Title: CL 18:1_18:1_20:3_18:1

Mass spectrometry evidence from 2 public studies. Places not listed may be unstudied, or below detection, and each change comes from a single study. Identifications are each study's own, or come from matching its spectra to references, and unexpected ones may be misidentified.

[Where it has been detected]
- A549 cells (Homo sapiens); 1 study
- LS174T cells (Homo sapiens); 1 study
- RCC4 cells (Homo sapiens); 1 study